## Human serum lipids in nonalcoholic fatty liver disease before leptin treatment (positive ion mode)

People with documented nonalcoholic fatty liver disease gave serum at baseline, before starting a year of subcutaneous leptin injections. Leptin is an adipocyte-derived hormone that regulates appetite and energy balance and affects fat storage in the liver. Its effect on liver fat and inflammation was judged from biopsies before and after treatment. This profile was obtained by liquid chromatography–mass spectrometry in positive ion mode, which captures choline phospholipids, sphingomyelins and neutral lipids such as triglycerides.

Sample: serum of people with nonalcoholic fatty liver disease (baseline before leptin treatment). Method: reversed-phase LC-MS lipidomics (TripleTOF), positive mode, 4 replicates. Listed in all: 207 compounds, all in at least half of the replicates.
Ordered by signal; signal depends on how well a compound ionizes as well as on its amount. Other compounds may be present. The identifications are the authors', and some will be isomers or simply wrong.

PC 34:2; PC 36:2; PC 34:1; PC 36:4; TG 52:3; TG 52:2; LPC 16:0; SM 34:1; TG 52:4; TG 50:2; PC 38:6; TG 50:3; TG 50:1; LPC 18:0; LPC 18:2; TG 48:1; TG 54:4; TG 52:1; TG 54:3.
TG 54:5; CE 18:2; TG 48:2; TG 54:2; TG 52:5; TG 54:6; TG 50:4; TG 48:3; TG 46:1; TG 46:2; TG 51:2; TG 56:7; TG 54:7; TG 50:0; TG 46:0; TG 56:5; TG 54:1; TG 56:6; DG 36:3.
CE 20:4; TG 52:6; TG 52:0; DG 36:2; TG 51:3; TG 53:3; TG 50:5; TG 53:2; DG 34:2; TG 56:8; TG 44:1; SM 42:2; TG 51:1; SM 42:1; TG 49:2; SM 34:2; TG 49:1; TG 56:4; TG 46:3.
SM 41:1; TG 44:2; TG 53:4; SM 32:1; TG 56:3; TG 51:4; PC 38:8; SM 42:4; SM 40:1; TG 56:2; TG 42:1; TG 54:8; TG 53:1; TG 42:0; TG 53:5; TG 58:8; LPC 20:3; TG 58:9; TG 49:3.
TG 56:9; SM 33:1; TG 42:2; PC P-38:0; SM 41:2; PC 36:6; DG 32:1; TG 54:0; TG 52:7; DG 34:3; TG 58:10; DG 38:5; TG 40:1; TG 49:0; TG 58:7; MG 18:2; TG 40:0; SM 36:2; TG 56:1.
TG 51:5; DG 36:1; TG 53:6; TG 58:6; DG 38:6; TG 55:3; PC P-44:4; SM 40:2; SM 39:1; PC 35:5; TG 58:2; TG 53:0; TG 58:5; DG 32:0; TG 49:4; TG 55:5; TG 58:3; PC P-40:0; MG 16:0.
DG 36:5; SM 38:1; MG 18:0; PE P-40:4; PC 32:3; DG 32:2; TG 55:4; TG 53:7; SM 43:2; LPC 20:2; TG 55:6; DG 34:0; PC 36:7; LPC 19:0; TG 58:4; SM 43:1; TG 55:2; DG 30:0; PC 40:8.
TG 55:7; TG 58:1; PC 38:9; SM 36:1; TG 60:10; TG 55:1; TG 58:11; MG 15:1; TG 60:11; TG 56:10; DG 38:4; PC 31:0; PC 35:4; TG 60:9; PC P-42:4; PE 35:1; PC P-36:4; SM 42:0; DG 38:3.
PC 40:10; SM 33:2; TG 54:9; DG 34:4; TG 57:2; PC 37:7; PC P-40:3; LPC 22:4; SM 35:1; DG 35:1; DG 40:6; DG 36:0; TG 56:0; DG 35:2; PC 42:7; DG 30:1; DG 38:1; TG 60:8; PC 32:4.
DG 38:2; TG 57:6; TG 55:8; DG 33:1; DG 40:8; PC 39:8; DG 38:7; SM 35:2; DG 40:5; PC 40:9; SM 32:2; PC 42:11; PC 37:5; PC 42:8; SM 44:2; PE P-42:6; DG 36:6; TG 60:1; TG 60:7.
TG 60:6; DG 33:2; DG 31:0; PC P-31:0; PC 30:3; DG 33:0; SM 30:1; PC 34:6; LPC 22:0; MG 16:1; TG 55:0; SM 38:2; TG 57:9; LPC 24:1; PC 42:5; TG 62:9; TG 62:1.

Phosphatidylcholines PC 34:2, PC 36:2 and PC 34:1 rank highest, followed by triglycerides built mainly from palmitate, oleate and linoleate chains (TG 52:3, TG 52:2, TG 52:4, TG 50:2). Lysophosphatidylcholine LPC 16:0 and sphingomyelin SM 34:1 are also prominent, and CE 18:2 is the leading cholesteryl ester. Serum triglyceride levels are sensitive to recent meals, and fasting status is not stated.